HexCer 18:1;O3/24:0;O

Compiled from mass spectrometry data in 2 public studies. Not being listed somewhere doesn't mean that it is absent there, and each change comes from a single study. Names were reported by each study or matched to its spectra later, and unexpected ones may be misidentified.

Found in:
- bulb (Allium sativum): 1 study
- aerial parts (Arabidopsis thaliana): 1 study
- shoot (Arabidopsis thaliana): 1 study
- fruit (Fragaria x ananassa): 1 study
- leaf (Lactuca sativa): 1 study
- fruit (Malus domestica): 1 study
- feces (Mus musculus): 1 study
- leaf (Ocimum basilicum): 1 study
- aerial parts (Oryza sativa): 1 study
- fruit (Solanum lycopersicum): 1 study
- aerial parts (Solanum melongena): 1 study